# 1-Methylimidazoleacetic acid

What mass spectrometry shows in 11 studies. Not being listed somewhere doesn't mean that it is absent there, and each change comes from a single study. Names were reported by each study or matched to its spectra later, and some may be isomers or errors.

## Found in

• blood serum (Homo sapiens); 2 studies
• feces (Homo sapiens); 2 studies
• blood plasma (Homo sapiens); 2 studies
• liver (Homo sapiens); 1 study
• urine (Homo sapiens); 1 study
• brain (Mus musculus); 1 study
• hindbrain (Mus musculus); 1 study
• cecal contents (Mus musculus); 1 study
• cecal contents (Mus musculus with Clostridioides difficile); 1 study
• lung (Mus musculus); 1 study
• blood serum (Mus musculus); 1 study